TG 16:1_22:6_22:6

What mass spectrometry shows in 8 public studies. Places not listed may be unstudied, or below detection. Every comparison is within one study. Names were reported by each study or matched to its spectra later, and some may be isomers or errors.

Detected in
  liver (Mus musculus) — 3 studies
  juvenile whole animal (Metacarcinus magister) — 1 study
  skeletal muscle (Mus musculus) — 1 study
  testis (Mus musculus) — 1 study
  ear skin (Mus musculus) — 1 study
  adipose tissue (Mus musculus) — 1 study
  heart (Mus musculus) — 1 study
  liver tumor (Mus musculus) — 1 study

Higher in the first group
  maternal LPS (12 h) vs vehicle [liver of female fetuses of C57BL/6JRj mice at gestation day 17]: 2.5-fold (n=8)
  ethanol binge (5 g/kg, 9 h) vs saline, fat-1 mice on a high-fat diet [liver of female fat-1 transgenic mice fed a high-fat diet]: 3.1-fold (n=7)

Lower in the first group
  Spade vs wild type at 10 weeks [ear skin of mice at 10 weeks of age]: quantified only in WT 10w (n=3)